Title: Interactors of BRCA1 R71G versus wild-type BRCA1 in etoposide-treated human MDA-MB-231 cells

FLAG-tagged wild-type BRCA1 or the R71G variant was pulled down from MDA-MB-231 breast cancer cells treated with etoposide, a topoisomerase II inhibitor that generates DNA double-strand breaks. R71G is a missense change near the RING domain at the BRCA1 N-terminus.

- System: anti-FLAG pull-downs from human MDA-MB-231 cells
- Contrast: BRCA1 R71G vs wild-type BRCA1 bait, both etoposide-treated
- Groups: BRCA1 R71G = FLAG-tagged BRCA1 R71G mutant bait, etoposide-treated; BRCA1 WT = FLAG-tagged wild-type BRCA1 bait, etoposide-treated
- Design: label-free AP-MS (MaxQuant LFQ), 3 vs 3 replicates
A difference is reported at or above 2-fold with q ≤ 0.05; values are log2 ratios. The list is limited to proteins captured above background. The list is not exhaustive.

Of 1174 proteins tested, 1 was higher and 3 lower in “BRCA1 R71G” than in “BRCA1 WT”.

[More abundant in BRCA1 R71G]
{"Gene name": "SLC25A13", "Accession": "Q9UJS0", "Log2 fold change": "+1.0"}

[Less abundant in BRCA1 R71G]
{"Gene": "UIMC1", "Protein id": "Q96RL1", "Log2 fold change": -6.0}
{"Gene": "BRCC3", "Protein id": "P46736", "Log2 fold change": -2.1}

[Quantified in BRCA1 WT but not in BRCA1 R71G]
{"Gene name": "ABRAXAS1", "Accession": "Q6UWZ7", "Replicates detected": "3/3"}

RAP80 was about 66-fold lower with the R71G bait, BRCC36 about 4-fold lower, and Abraxas was not detected. BARD1 was not among the changed proteins. Differences in bait expression were not ruled out.